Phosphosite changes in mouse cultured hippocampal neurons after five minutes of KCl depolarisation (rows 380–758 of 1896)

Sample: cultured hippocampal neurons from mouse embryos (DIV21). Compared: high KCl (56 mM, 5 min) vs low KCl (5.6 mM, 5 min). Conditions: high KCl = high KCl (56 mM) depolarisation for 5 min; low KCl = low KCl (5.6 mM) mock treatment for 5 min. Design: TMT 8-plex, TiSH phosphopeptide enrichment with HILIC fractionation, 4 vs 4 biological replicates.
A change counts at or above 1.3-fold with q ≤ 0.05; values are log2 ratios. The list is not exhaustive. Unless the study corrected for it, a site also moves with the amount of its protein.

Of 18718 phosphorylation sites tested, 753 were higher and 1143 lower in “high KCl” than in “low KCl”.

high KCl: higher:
symbol	site	protein id	name	log2 ratio
Slc39a10	T538	Q6P5F6	Zinc transporter ZIP10	+1.1
Trrap	S775	Q80YV3	Transformation/transcription domain-associated protein	+1.1
Fam13c	S315	Q9DBR2	Protein FAM13C	+1.1
Slc30a3	S38	P97441	Probable proton-coupled zinc antiporter SLC30A3	+1.1
Dync1li1	S414	Q8R1Q8	Cytoplasmic dynein 1 light intermediate chain 1	+1.1
Shtn1	S438	Q8K2Q9	Shootin-1	+1.1
Map1b	S1918	P14873	Microtubule-associated protein 1B	+1.0
Rapgef2	S1315	Q8CHG7	Rap guanine nucleotide exchange factor 2	+1.0
Epc2	S60	Q8C0I4	Enhancer of polycomb homolog 2	+1.0
Luc7l3	S115	Q5SUF2	Luc7-like protein 3	+1.0
Ncl	T580	P09405	Nucleolin	+1.0
Sncb	S45	Q91ZZ3	Beta-synuclein	+1.0
Magi2	S417	Q9WVQ1	Membrane-associated guanylate kinase, WW and PDZ domain-containing protein 2	+1.0
Mta2	S587	Q9R190	Metastasis-associated protein MTA2	+1.0
Champ1	S779	Q8K327	Chromosome alignment-maintaining phosphoprotein 1	+1.0
Atrx	S1075	Q61687	Transcriptional regulator ATRX	+1.0
Sirpa	S409	P97797	Tyrosine-protein phosphatase non-receptor type substrate 1	+1.0
Rock2	S724	P70336	Rho-associated protein kinase	+1.0
Ncbp3	S193	Q8BZR9	Nuclear cap-binding protein subunit 3	+1.0
Rap1gap	S542	A2ALS5	Rap1 GTPase-activating protein 1	+1.0
Nxf1	S110	Q99JX7	Nuclear RNA export factor 1	+1.0
Rtn4	S892	Q99P72	Reticulon-4	+1.0
Phf3	S813	B2RQG2	PHD finger protein 3	+1.0
Bltp1	S4539	A2AAE1	Bridge-like lipid transfer protein family member 1	+1.0
Eif1a	S21	Q60872	Eukaryotic translation initiation factor 1A	+1.0
Rnf11	T63	Q9QYK7	RING finger protein 11	+1.0
Stxbp5	S1117	Q8K400	Syntaxin-binding protein 5	+1.0
Dcun1d3	S25	Q8K0V2	DCN1-like protein	+1.0
Ank3	S27	G5E8K5	Ankyrin-3	+1.0
Med1	S1373	Q925J9	Mediator of RNA polymerase II transcription subunit 1	+1.0
Apc	S1342	Q61315	Adenomatous polyposis coli protein	+1.0
Pak3	S20	Q61036	Serine/threonine-protein kinase PAK 3	+1.0
Cep170	S983	Q6A065	Centrosomal protein of 170 kDa	+1.0
Cfap36	S181	Q8C6E0	Cilia- and flagella-associated protein 36	+1.0
Zc3h14	S662	Q8BJ05	Zinc finger CCCH domain-containing protein 14	+1.0
Slc22a23	S12	Q3UHH2	Solute carrier family 22 member 23	+1.0
Usp31	S1215	E9Q6Y8	Ubiquitin carboxyl-terminal hydrolase	+1.0
Bzw1	S411	Q9CQC6	Basic leucine zipper and W2 domain-containing protein 1	+1.0
Tp53bp1	S1057	P70399	TP53-binding protein 1	+1.0
Camk2b	S315	P28652	Calcium/calmodulin-dependent protein kinase type II subunit beta	+1.0
Iqsec1	S908	Q8R0S2	IQ motif and SEC7 domain-containing protein 1	+1.0
Pcp4l1	S26	Q6W8Q3	Purkinje cell protein 4-like protein 1	+1.0
Med1	S588	Q925J9	Mediator of RNA polymerase II transcription subunit 1	+1.0
Utp14a	S302	Q640M1	U3 small nucleolar RNA-associated protein 14 homolog A	+1.0
Prrc2c	S2795	Q3TLH4	Protein PRRC2C	+1.0
Ylpm1	S809	Q9R0I7	YLP motif-containing protein 1	+1.0
Lmna	S426	P48678	Prelamin-A/C	+1.0
Samd14	S54	Q8K070	Sterile alpha motif domain-containing protein 14	+1.0
Srcin1	S1110	Q9QWI6	SRC kinase signaling inhibitor 1	+1.0
Cep170	S404	Q6A065	Centrosomal protein of 170 kDa	+1.0
Gabrb3	S433	P63080	Gamma-aminobutyric acid receptor subunit beta-3	+1.0
Cep170	S962	Q6A065	Centrosomal protein of 170 kDa	+1.0
Atp2b1	S1177	G5E829	Plasma membrane calcium-transporting ATPase 1	+1.0
Hmgcr	S384	Q01237	3-hydroxy-3-methylglutaryl coenzyme A reductase	+1.0
Atrx	T453	Q61687	Transcriptional regulator ATRX	+1.0
Rbm39	S337	Q8VH51	RNA-binding protein 39	+1.0
Synrg	S471	Q5SV85	Synergin gamma	+1.0
Zc3h8	S177	Q9JJ48	Zinc finger CCCH domain-containing protein 8	+1.0
Map4	S876	P27546	Microtubule-associated protein 4	+1.0
Fyttd1	S264	Q91Z49	UAP56-interacting factor	+1.0
Plcl2	S126	Q8K394	Inactive phospholipase C-like protein 2	+1.0
Adgrl3	S1222	Q80TS3	Latrophilin-3	+1.0
Wdfy3	S2416	Q6VNB8	WD repeat and FYVE domain-containing protein 3	+1.0
Thrap3	S860	Q569Z6	Thyroid hormone receptor-associated protein 3	+1.0
Zbed3	S168	Q9D0L1	Zinc finger BED domain-containing protein 3	+1.0
C2cd2l	S59	Q80X80	Phospholipid transfer protein C2CD2L	+1.0
Erc2	S666	Q6PH08	ERC protein 2	+1.0
Arfgap2	S412	Q99K28	ADP-ribosylation factor GTPase-activating protein 2	+1.0
Tbc1d5	S588	Q80XQ2	TBC1 domain family member 5	+1.0
Smarcc1	S356	P97496	SWI/SNF complex subunit SMARCC1	+1.0
Tp53bp1	S1339	P70399	TP53-binding protein 1	+1.0
Trak2	S387	G3UYW9	Trafficking protein, kinesin binding 2	+1.0
Rasgrf1	S199	P27671	Ras-specific guanine nucleotide-releasing factor 1	+1.0
Chrm1	S228	P12657	Muscarinic acetylcholine receptor M1	+1.0
Map1b	S2054	P14873	Microtubule-associated protein 1B	+1.0
Synrg	S467	Q5SV85	Synergin gamma	+1.0
Rasal1	S749	Q9Z268	RasGAP-activating-like protein 1	+1.0
Mki67	T634	E9PVX6	Proliferation marker protein Ki-67	+1.0
Myt1l	S928	P97500	Myelin transcription factor 1-like protein	+1.0
Atp2b3	S315	Q0VF55	Calcium-transporting ATPase	+0.9
Psma1	S247	Q9R1P4	Proteasome subunit alpha type-1	+0.9
Apc	S1608	Q61315	Adenomatous polyposis coli protein	+0.9
Hnrnpm	S512	Q9D0E1	Heterogeneous nuclear ribonucleoprotein M	+0.9
Mark1	S666	Q8VHJ5	Serine/threonine-protein kinase MARK1	+0.9
Bclaf1	S198	Q8K019	Bcl-2-associated transcription factor 1	+0.9
Ddx3x	S90	Q62167	ATP-dependent RNA helicase DDX3X	+0.9
Ncoa2	S994	Q61026	Nuclear receptor coactivator 2	+0.9
Babam1	S48	Q3UI43	BRISC and BRCA1-A complex member 1	+0.9
Rnft2	S35	Q3UF64	RING finger and transmembrane domain-containing protein 2	+0.9
Pnn	S66	O35691	Pinin	+0.9
Tmem74b	S192	A2AU34	Transmembrane protein 74B	+0.9
Papolg	S509	Q6PCL9	Poly(A) polymerase gamma	+0.9
Efl1	S59	Q8C0D5	Elongation factor-like GTPase 1	+0.9
Prrc2b	S462	Q7TPM1	Protein PRRC2B	+0.9
Hivep2	S1490	Q3UHF7	Transcription factor HIVEP2	+0.9
Tor1aip1	S94	Q921T2	Torsin-1A-interacting protein 1	+0.9
Prrc2c	S1215	Q3TLH4	Protein PRRC2C	+0.9
Gabrb2	S472	P63137	Gamma-aminobutyric acid receptor subunit beta-2	+0.9
Cbx5	S110	Q61686	Chromobox protein homolog 5	+0.9
Cog1	S964	Q9Z160	Conserved oligomeric Golgi complex subunit 1	+0.9
Nptn	S382	P97300	Neuroplastin	+0.9
Srrm2	S1117	Q8BTI8	Serine/arginine repetitive matrix protein 2	+0.9
E2f3	S300	O35261	DNA-directed RNA polymerases I and III subunit RPAC2	+0.9
Cttn	S113	Q60598	Src substrate cortactin	+0.9
Mef2d	T286	Q63943	Myocyte-specific enhancer factor 2D	+0.9
Ncoa6	S1841	Q9JL19	Nuclear receptor coactivator 6	+0.9
Tbc1d9	S997	Q3UYK3	TBC1 domain family member 9	+0.9
Lmbrd2	S610	Q8C561	G-protein coupled receptor-associated protein LMBRD2	+0.9
Mta1	S558	Q8K4B0	Metastasis-associated protein MTA1	+0.9
Rnf214	S164	Q8BFU3	RING finger protein 214	+0.9
Pak3	S2	Q61036	Serine/threonine-protein kinase PAK 3	+0.9
Mical3	S1363	Q8CJ19	Protein-methionine sulfoxide oxidase MICAL3	+0.9
Wdr7	S772	Q920I9	WD repeat-containing protein 7	+0.9
Usp47	S849	Q8BY87	Ubiquitin carboxyl-terminal hydrolase 47	+0.9
Cfdp1	S218	O88271	Craniofacial development protein 1	+0.9
Dync1li1	T213	Q8R1Q8	Cytoplasmic dynein 1 light intermediate chain 1	+0.9
Klc1	S417	O88447	Kinesin light chain 1	+0.9
Atl1	S23	Q8BH66	Atlastin-1	+0.9
Snta1	S95	Q61234	Alpha-1-syntrophin	+0.9
Erc1	S45	Q99MI1	ELKS/Rab6-interacting/CAST family member 1	+0.9
Ate1	S174	Q9Z2A5	Arginyl-tRNA--protein transferase 1	+0.9
Mapt	S644	P10637	Microtubule-associated protein	+0.9
Eif3c	T260	Q8R1B4	Eukaryotic translation initiation factor 3 subunit C	+0.9
Ank2	S2947	Q8C8R3	Ankyrin-2	+0.9
Matr3	T150	Q8K310	Matrin-3	+0.9
Vmp1	S23	Q99KU0	Vacuole membrane protein 1	+0.9
Add2	S606	Q9QYB8	Beta-adducin	+0.9
Fam172a	S54	A0A286YCN2	Protein FAM172A	+0.9
Zfyve1	S129	Q810J8	Zinc finger FYVE domain-containing protein 1	+0.9
Synpr	S220	Q8BGN8	Synaptoporin	+0.9
Zc3h15	S12	Q3TIV5	Zinc finger CCCH domain-containing protein 15	+0.9
Tmx4	S302	Q8C0L0	Thioredoxin-related transmembrane protein 4	+0.9
Atl1	S15	Q8BH66	Atlastin-1	+0.9
Cdc42bpb	S481	Q7TT50	Serine/threonine-protein kinase MRCK beta	+0.9
Camk4	S396	P08414	Calcium/calmodulin-dependent protein kinase type IV	+0.9
Slc2a13	S18	Q3UHK1	Proton myo-inositol cotransporter	+0.9
Pikfyve	T341	Q9Z1T6	1-phosphatidylinositol 3-phosphate 5-kinase	+0.9
Camk4	T196	P08414	Calcium/calmodulin-dependent protein kinase type IV	+0.9
Ephb2	T578	P54763	Ephrin type-B receptor 2	+0.9
Pnma8b	S146	G3X9N3	PNMA family member 8B	+0.9
Gtpbp1	S47	O08582	GTP-binding protein 1	+0.9
Ank2	S2939	Q8C8R3	Ankyrin-2	+0.9
Myef2	S489	Q8C854	Myelin expression factor 2	+0.9
Itsn1	S623	Q9Z0R4	Intersectin-1	+0.9
Igsf9b	S1258	E9PZ19	Protein turtle homolog B	+0.9
Myef2	S474	Q8C854	Myelin expression factor 2	+0.9
Ncl	S561	P09405	Nucleolin	+0.9
Rnf214	S150	Q8BFU3	RING finger protein 214	+0.9
Itpkb	S269	B2RXC2	Kinase	+0.9
Bsn	S1114	O88737	Protein bassoon	+0.9
Bscl2	S297	Q9Z2E9	Seipin	+0.9
Tcf20	S1298	Q9EPQ8	Transcription factor 20	+0.9
Bsn	T3482	O88737	Protein bassoon	+0.9
Ddx5	S519	Q61656	Probable ATP-dependent RNA helicase DDX5	+0.9
Chd6	S1906	A3KFM7	Chromodomain-helicase-DNA-binding protein 6	+0.9
Unc80	S707	Q8BLN6	Protein unc-80 homolog	+0.9
Ampd2	S137	Q9DBT5	AMP deaminase 2	+0.9
Ank2	S1700	Q8C8R3	Ankyrin-2	+0.9
Znf365	S139	Q8BG89	Protein ZNF365	+0.9
Rbm10	S710	Q99KG3	RNA-binding protein 10	+0.9
Rnf168	S134	Q80XJ2	E3 ubiquitin-protein ligase RNF168	+0.9
Thrap3	S556	Q569Z6	Thyroid hormone receptor-associated protein 3	+0.9
Lrrc7	T1479	Q80TE7	Leucine-rich repeat-containing protein 7	+0.9
Eif3c	S203	Q8R1B4	Eukaryotic translation initiation factor 3 subunit C	+0.9
Cttn	T401	Q60598	Src substrate cortactin	+0.9
Sptan1	S1041	P16546	Spectrin alpha chain, non-erythrocytic 1	+0.9
Map4	S973	P27546	Microtubule-associated protein 4	+0.9
Sltm	S786	Q8CH25	SAFB-like transcription modulator	+0.8
Hmgn3	S93	Q9DCB1	High mobility group nucleosome-binding domain-containing protein 3	+0.8
Strn3	T150	Q9ERG2	Striatin-3	+0.8
Znf148	S250	Q61624	Zinc finger protein 148	+0.8
Bclaf1	S261	Q8K019	Bcl-2-associated transcription factor 1	+0.8
Rprd2	S1040	Q6NXI6	Regulation of nuclear pre-mRNA domain-containing protein 2	+0.8
Dync1li2	S487	Q6PDL0	Cytoplasmic dynein 1 light intermediate chain 2	+0.8
Med13l	S742	Q6JPI3	Mediator of RNA polymerase II transcription subunit 13-like	+0.8
Creb1	S129	Q01147	Cyclic AMP-responsive element-binding protein 1	+0.8
Gprin1	S468	Q3UNH4	G protein-regulated inducer of neurite outgrowth 1	+0.8
Tbc1d9b	T801	Q5SVR0	TBC1 domain family member 9B	+0.8
Cherp	S913	Q8CGZ0	Calcium homeostasis endoplasmic reticulum protein	+0.8
Cpd	S1352	O89001	Carboxypeptidase D	+0.8
Pbrm1	S948	Q8BSQ9	Protein polybromo-1	+0.8
Dcx	S342	O88809	Neuronal migration protein doublecortin	+0.8
Dctn2	S300	Q99KJ8	Dynactin subunit 2	+0.8
Ptprj	S836	A2AWF8	Protein-tyrosine-phosphatase	+0.8
Ppme1	S25	Q8BVQ5	Protein phosphatase methylesterase 1	+0.8
Kpna3	S56	O35344	Importin subunit alpha-4	+0.8
Rbm33	S804	Q9CXK9	RNA-binding protein 33	+0.8
Ppm1g	T525	Q61074	Protein phosphatase 1G	+0.8
Camk2a	S279	P11798	Calcium/calmodulin-dependent protein kinase type II subunit alpha	+0.8
Epb4.1l1	S60	E9PV14	Band 4.1-like protein 1	+0.8

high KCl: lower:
gene	site	accession	protein	log2 ratio
Kcnb1	S541	Q03717	Potassium voltage-gated channel subfamily B member 1	-1.2
Sptan1	S1190	P16546	Spectrin alpha chain, non-erythrocytic 1	-1.2
Szt2	S718	A2A9C3	KICSTOR complex protein SZT2	-1.2
Gphn	S338	Q8BUV3	Gephyrin	-1.2
Peak1	S716	Q69Z38	Inactive tyrosine-protein kinase PEAK1	-1.2
Gprin1	S620	Q3UNH4	G protein-regulated inducer of neurite outgrowth 1	-1.2
Osbpl8	T39	B9EJ86	Oxysterol-binding protein-related protein 8	-1.2
Sptan1	S1031	P16546	Spectrin alpha chain, non-erythrocytic 1	-1.2
Slc4a7	S960	Q8BTY2	Anion exchange protein	-1.2
Jmy	S108	Q9QXM1	Junction-mediating and -regulatory protein	-1.2
C2cd2l	T428	Q80X80	Phospholipid transfer protein C2CD2L	-1.2
Pfkfb2	T461	P70265	6-phosphofructo-2-kinase/fructose-2,6-bisphosphatase 2	-1.2
Eif4g1	T212	Q6NZJ6	Eukaryotic translation initiation factor 4 gamma 1	-1.2
Prrc2c	T2634	Q3TLH4	Protein PRRC2C	-1.2
Zc3h7b	S368	F8VPP8	Zinc finger CCCH type containing 7B	-1.2
Mark2	S483	Q05512	Serine/threonine-protein kinase MARK2	-1.2
Map2	S790	P20357	Microtubule-associated protein 2	-1.2
Taok1	T576	Q5F2E8	Serine/threonine-protein kinase TAO1	-1.2
Htt	S1159	P42859	Huntingtin	-1.2
Mark2	S453	Q05512	Serine/threonine-protein kinase MARK2	-1.2
Cnksr2	T431	Q80YA9	Connector enhancer of kinase suppressor of ras 2	-1.2
Bsn	S2832	O88737	Protein bassoon	-1.2
Wnk2	S1673	Q3UH66	Serine/threonine-protein kinase WNK2	-1.2
Cdkn1b	T187	P46414	Cyclin-dependent kinase inhibitor 1B	-1.2
Prrc2c	S1517	Q3TLH4	Protein PRRC2C	-1.2
Peak1	S565	Q69Z38	Inactive tyrosine-protein kinase PEAK1	-1.2
Gabra1	T393	P62812	Gamma-aminobutyric acid receptor subunit alpha-1	-1.2
Map2	S1264	P20357	Microtubule-associated protein 2	-1.2
Zswim8	S1132	Q3UHH1	Zinc finger SWIM domain-containing protein 8	-1.2
Sipa1l1	S162	Q8C0T5	Signal-induced proliferation-associated 1-like protein 1	-1.2
Dlgap1	T120	Q9D415	Disks large-associated protein 1	-1.2
Ap3d1	S685	O54774	AP-3 complex subunit delta-1	-1.2
Larp4b	T629	Q6A0A2	La-related protein 4B	-1.2
Fam168a	T107	Q8BGZ2	Protein FAM168A	-1.2
Mast4	S2206	Q811L6	Microtubule-associated serine/threonine-protein kinase 4	-1.2
Ksr2	S198	Q3UVC0	Kinase suppressor of Ras 2	-1.2
Sphkap	S1369	Q6NSW3	A-kinase anchor protein SPHKAP	-1.2
Synrg	S576	Q5SV85	Synergin gamma	-1.2
Nav1	S728	Q8CH77	Neuron navigator 1	-1.2
Dlgap1	T175	Q9D415	Disks large-associated protein 1	-1.2
Rgs3	S812	Q9DC04	Regulator of G-protein signaling 3	-1.1
Map7d2	S751	A2AG50	MAP7 domain-containing protein 2	-1.1
Slc4a10	S276	Q5DTL9	Sodium-driven chloride bicarbonate exchanger	-1.1
Pdzd2	S1932	E9Q1M1	PDZ domain-containing protein 2	-1.1
Bsn	S1407	O88737	Protein bassoon	-1.1
Exoc7	T260	O35250	Exocyst complex component 7	-1.1
Arfgap1	S344	Q9EPJ9	ADP-ribosylation factor GTPase-activating protein 1	-1.1
Map2	T1620	P20357	Microtubule-associated protein 2	-1.1
Epb4.1l1	T488	E9PV14	Band 4.1-like protein 1	-1.1
Iqsec2	S1201	Q5DU25	IQ motif and SEC7 domain-containing protein 2	-1.1
Map2	T1445	P20357	Microtubule-associated protein 2	-1.1
Mtus2	S1343	Q3UHD3	Microtubule-associated tumor suppressor candidate 2 homolog	-1.1
Usp32	S1386	F8VPZ3	Ubiquitin carboxyl-terminal hydrolase 32	-1.1
Jsrp1	S271	Q3MI48	Junctional sarcoplasmic reticulum protein 1	-1.1
Add2	S455	Q9QYB8	Beta-adducin	-1.1
Trip12	S1030	G5E870	E3 ubiquitin-protein ligase TRIP12	-1.1
Dlg2	S328	Q91XM9	Disks large homolog 2	-1.1
Dbnl	S291	Q62418	Drebrin-like protein	-1.1
Fam160a2	S914	A0A1C7CYU5	FTS and Hook-interacting protein	-1.1
Pde4b	S732	B1AWC9	Phosphodiesterase	-1.1
Cacna1i	S2037	E9Q7P2	Voltage-dependent T-type calcium channel subunit alpha	-1.1
Shank2	S456	Q80Z38	SH3 and multiple ankyrin repeat domains protein 2	-1.1
Csdc2	S48	Q91YQ3	Cold shock domain-containing protein C2	-1.1
Eif4enif1	T767	Q9EST3	Eukaryotic translation initiation factor 4E transporter	-1.1
Aak1	S635	Q3UHJ0	AP2-associated protein kinase 1	-1.1
Dync1li2	S407	Q6PDL0	Cytoplasmic dynein 1 light intermediate chain 2	-1.1
Ccm2	S15	Q8K2Y9	Cerebral cavernous malformations protein 2 homolog	-1.1
Hspa12a	S20	Q8K0U4	Heat shock 70 kDa protein 12A	-1.1
Mark3	S469	Q03141	MAP/microtubule affinity-regulating kinase 3	-1.1
Wnk2	S1685	Q3UH66	Serine/threonine-protein kinase WNK2	-1.1
Speg	S394	Q62407	Striated muscle-specific serine/threonine-protein kinase	-1.1
Nyap2	S454	Q8BM65	Neuronal tyrosine-phosphorylated phosphoinositide-3-kinase adapter 2	-1.1
Dlgap2	T212	Q8BJ42	Disks large-associated protein 2	-1.1
Lsm14b	S233	Q8CGC4	Protein LSM14 homolog B	-1.1
Map2	S1485	P20357	Microtubule-associated protein 2	-1.1
Rai14	S318	Q9EP71	Ankycorbin	-1.1
Taok2	T611	Q6ZQ29	Serine/threonine-protein kinase TAO2	-1.1
Lzts1	S319	P60853	Leucine zipper putative tumor suppressor 1	-1.1
Dlg2	S323	Q91XM9	Disks large homolog 2	-1.1
Kcnab2	S20	P62482	Voltage-gated potassium channel subunit beta-2	-1.1
Ppp1r3f	T518	Q9JIG4	Protein phosphatase 1 regulatory subunit 3F	-1.1
Herc1	S1406	E9PZP8	HECT-type E3 ubiquitin transferase	-1.1
Atp2b2	S1133	Q9R0K7	Calcium-transporting ATPase	-1.1
Kctd3	S800	Q8BFX3	BTB/POZ domain-containing protein KCTD3	-1.1
Pak5	S209	Q8C015	Serine/threonine-protein kinase PAK 5	-1.1
Sphkap	S1373	Q6NSW3	A-kinase anchor protein SPHKAP	-1.1
Dclk1	S302	Q9JLM8	Serine/threonine-protein kinase DCLK1	-1.1
Map7d2	S332	A2AG50	MAP7 domain-containing protein 2	-1.1
Epb41l3	S802	Q9WV92	Band 4.1-like protein 3	-1.1
Map9	S102	Q3TRR0	Microtubule-associated protein 9	-1.1
Usp32	S1390	F8VPZ3	Ubiquitin carboxyl-terminal hydrolase 32	-1.1
Shank1	S1539	D3YZU1	SH3 and multiple ankyrin repeat domains protein 1	-1.1
Shank1	S1442	D3YZU1	SH3 and multiple ankyrin repeat domains protein 1	-1.1
Rtn4	T430	Q99P72	Reticulon-4	-1.1
Map2	S583	P20357	Microtubule-associated protein 2	-1.1
Nav1	S311	Q8CH77	Neuron navigator 1	-1.1
Cacng8	T415	Q8VHW2	Voltage-dependent calcium channel gamma-8 subunit	-1.1
Limch1	T521	Q3UH68	LIM and calponin homology domains-containing protein 1	-1.1
Ubap2l	S436	Q80X50	Ubiquitin-associated protein 2-like	-1.1
Cpeb4	S332	Q7TN98	Cytoplasmic polyadenylation element-binding protein 4	-1.1
Inpp5j	S872	P59644	Phosphatidylinositol 4,5-bisphosphate 5-phosphatase A	-1.1
Synj1	S1131	Q8CHC4	Synaptojanin-1	-1.1
Palm	T151	Q9Z0P4	Paralemmin-1	-1.1
Map7	S183	O88735	Ensconsin	-1.1
Peak1	S691	Q69Z38	Inactive tyrosine-protein kinase PEAK1	-1.1
Map2	S819	P20357	Microtubule-associated protein 2	-1.1
Arhgap39	S403	P59281	Rho GTPase-activating protein 39	-1.1
Smpd3	S292	Q9JJY3	Sphingomyelin phosphodiesterase 3	-1.1
Cacna1b	T1932	O55017	Voltage-dependent N-type calcium channel subunit alpha-1B	-1.1
Ap3d1	S688	O54774	AP-3 complex subunit delta-1	-1.1
Erbb4	Y875	Q61527	Receptor tyrosine-protein kinase erbB-4	-1.1
Sipa1l2	S149	Q80TE4	Signal-induced proliferation-associated 1-like protein 2	-1.1
Iqsec2	S617	Q5DU25	IQ motif and SEC7 domain-containing protein 2	-1.1
Pi4ka	S1439	E9Q3L2	Phosphatidylinositol 4-kinase alpha	-1.1
Fam117b	S302	Q3U3E2	Protein FAM117B	-1.1
Cacng8	T403	Q8VHW2	Voltage-dependent calcium channel gamma-8 subunit	-1.1
Cacng2	T283	O88602	Voltage-dependent calcium channel gamma-2 subunit	-1.1
Phactr1	S67	Q2M3X8	Phosphatase and actin regulator 1	-1.1
Appl1	S401	Q8K3H0	DCC-interacting protein 13-alpha	-1.1
Camsap2	T429	Q8C1B1	Calmodulin-regulated spectrin-associated protein 2	-1.1
Dnm1	S774	P39053	Dynamin-1	-1.0
Tmub1	S71	Q9JMG3	Transmembrane and ubiquitin-like domain-containing protein 1	-1.0
Braf	S402	P28028	Serine/threonine-protein kinase B-raf	-1.0
Agfg1	S181	Q8K2K6	Arf-GAP domain and FG repeat-containing protein 1	-1.0
Epb41l3	T600	Q9WV92	Band 4.1-like protein 3	-1.0
Gria1	T858	P23818	Glutamate receptor 1	-1.0
Lppr4	S591	A0A0G2JGY9	Lipid phosphate phosphatase-related protein type 4	-1.0
Plekha6	S933	Q7TQG1	Pleckstrin homology domain-containing family A member 6	-1.0
Synpo	S854	Q8CC35	Synaptopodin	-1.0
Rapgef1	S322	A1L338	CRK SH3-binding GNRP	-1.0
Alkbh3	S28	Q8K1E6	Alpha-ketoglutarate-dependent dioxygenase alkB homolog 3	-1.0
Cacna1c	S1670	Q01815	Voltage-dependent L-type calcium channel subunit alpha-1C	-1.0
Tspyl4	S397	Q8VD63	Testis-specific Y-encoded-like protein 4	-1.0
Ppp1r37	S573	Q8BKR5	Protein phosphatase 1 regulatory subunit 37	-1.0
Bsn	S235	O88737	Protein bassoon	-1.0
Map2	S1641	P20357	Microtubule-associated protein 2	-1.0
Aak1	T638	Q3UHJ0	AP2-associated protein kinase 1	-1.0
Septin5	T336	Q9Z2Q6	Septin-5	-1.0
Pacs1	T427	Q8K212	Phosphofurin acidic cluster sorting protein 1	-1.0
Peak1	S1206	Q69Z38	Inactive tyrosine-protein kinase PEAK1	-1.0
Pum1	S807	Q80U78	Pumilio homolog 1	-1.0
Maco1	S305	Q7TQE6	Macoilin	-1.0
Lmtk2	S784 and/or S797	Q3TYD6	Serine/threonine-protein kinase LMTK2	-1.0
Prrc2c	S1516	Q3TLH4	Protein PRRC2C	-1.0
Bsn	S1370	O88737	Protein bassoon	-1.0
Rangap1	T411	P46061	Ran GTPase-activating protein 1	-1.0
Ildr2	S469	B5TVM2	Immunoglobulin-like domain-containing receptor 2	-1.0
Abi2	S210	P62484	Abl interactor 2	-1.0
Unc80	S1259	Q8BLN6	Protein unc-80 homolog	-1.0
Shank2	S1343	Q80Z38	SH3 and multiple ankyrin repeat domains protein 2	-1.0
Begain	S473	Q68EF6	Brain-enriched guanylate kinase-associated protein	-1.0
Map2	S1165	P20357	Microtubule-associated protein 2	-1.0
Slc9a1	S776	Q61165	Sodium/hydrogen exchanger 1	-1.0
Mink1	S537	Q9JM52	Misshapen-like kinase 1	-1.0
Psd	S720	Q5DTT2	PH and SEC7 domain-containing protein 1	-1.0
Asic4	S503	Q7TNS7	Acid-sensing ion channel 4	-1.0
Palmd	S278	Q9JHU2	Palmdelphin	-1.0
Epb4.1l1	S1459	E9PV14	Band 4.1-like protein 1	-1.0
Map2	S1459	P20357	Microtubule-associated protein 2	-1.0
Cacna1e	T29	Q61290	Voltage-dependent R-type calcium channel subunit alpha-1E	-1.0
Unc5a	S445	Q8K1S4	Netrin receptor UNC5A	-1.0
Osbpl11	T27	Q8CI95	Oxysterol-binding protein	-1.0
Ulk2	S582	Q9QY01	Serine/threonine-protein kinase ULK2	-1.0
Elfn2	T655	Q68FM6	Protein phosphatase 1 regulatory subunit 29	-1.0
Cpeb2	S96	Q812E0	Cytoplasmic polyadenylation element-binding protein 2	-1.0
Cacng3	S244	Q9JJV5	Voltage-dependent calcium channel gamma-3 subunit	-1.0
Ildr2	S638	B5TVM2	Immunoglobulin-like domain-containing receptor 2	-1.0
Grin2b	T942	Q01097	Glutamate receptor ionotropic, NMDA 2B	-1.0
Arhgap21	S895	Q6DFV3	Rho GTPase-activating protein 21	-1.0
Bsn	S2822	O88737	Protein bassoon	-1.0
Bsn	S572	O88737	Protein bassoon	-1.0
Gprin3	S614	Q8BWS5	G protein-regulated inducer of neurite outgrowth 3	-1.0
Pip5k1c	S475	O70161	Phosphatidylinositol 4-phosphate 5-kinase type-1 gamma	-1.0
Syngap1	S898	F6SEU4	Ras/Rap GTPase-activating protein SynGAP	-1.0
Inpp5f	S1103	Q8CDA1	Phosphatidylinositide phosphatase SAC2	-1.0
Grin2b	Y1039	Q01097	Glutamate receptor ionotropic, NMDA 2B	-1.0
Pacsin1	S336	Q61644	Protein kinase C and casein kinase substrate in neurons protein 1	-1.0
Ubxn6	S36	Q99PL6	UBX domain-containing protein 6	-1.0
Tulp4	S1378	Q9JIL5	Tubby-related protein 4	-1.0
Edc3	T173	Q8K2D3	Enhancer of mRNA-decapping protein 3	-1.0
Kazn	S314	Q69ZS8	Kazrin	-1.0
Trafd1	S450	Q3UDK1	TRAF-type zinc finger domain-containing protein 1	-1.0
Plcl2	T71	Q8K394	Inactive phospholipase C-like protein 2	-1.0
Agap2	S262	Q3UHD9	Arf-GAP with GTPase, ANK repeat and PH domain-containing protein 2	-1.0
Cdkl5	S497	Q3UTQ8	Cyclin-dependent kinase-like 5	-1.0
Kcnb2	T805	A6H8H5	Potassium voltage-gated channel subfamily B member 2	-1.0
Mtmr6	S585	Q8VE11	Phosphatidylinositol-3,5-bisphosphate 3-phosphatase MTMR6	-1.0
Fam193a	S1151	Q8CGI1	Protein FAM193A	-1.0
Pclo	T2186	Q9QYX7	Protein piccolo	-1.0